Title: Synaptobrevin homolog 1 (syb1) in Schizosaccharomyces pombe [Q92356]

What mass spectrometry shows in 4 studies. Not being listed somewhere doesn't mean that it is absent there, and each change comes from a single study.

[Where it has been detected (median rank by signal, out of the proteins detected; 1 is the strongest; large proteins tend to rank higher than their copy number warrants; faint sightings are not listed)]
cultured cells	#970 of 2400 (3 studies, 960 to 1200)

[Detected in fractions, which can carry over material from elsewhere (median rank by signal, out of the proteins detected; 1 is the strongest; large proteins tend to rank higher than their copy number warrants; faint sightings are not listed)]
cultured cells, culture medium	#78 of 2800 (1 study)

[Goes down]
phosphate starvation for 12 h vs phosphate-replete medium [culture medium of Schizosaccharomyces pombe cells grown in defined synthetic medium for 12 h]: 1.8× (n=3)